Title: HHATL (Hedgehog acyltransferase like) in Sus scrofa

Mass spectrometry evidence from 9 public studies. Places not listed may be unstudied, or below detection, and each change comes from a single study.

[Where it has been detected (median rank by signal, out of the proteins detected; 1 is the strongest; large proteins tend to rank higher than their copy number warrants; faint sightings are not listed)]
heart	#340 of 2400 (1 study)
heart left ventricle	#630 of 2400 (2 studies, 620 to 630)
longissimus dorsi muscle	#970 of 5100 (1 study)
fermented sausage (Sus scrofa with Lactococcus lactis)	#600 of 1900 (1 study)
vocal fold	#600 of 1600 (1 study)
heart	#620 of 1400 (1 study)
skeletal muscle	#830 of 1900 (2 studies, 480 to 1200)
left atrium	#2100 of 5200 (1 study)
right ventricle	#2300 of 5000 (1 study)
right atrium	#2500 of 5200 (1 study)
left ventricle	#2600 of 5000 (1 study)

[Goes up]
6 months vs 0 months old, large-body Lijiang pigs [longissimus dorsi muscle of large-body Lijiang pigs]: 3.5x (n=3)
6 months vs 0 months old, small-body Lijiang pigs [longissimus dorsi muscle of small-body Lijiang pigs]: 3x (n=3)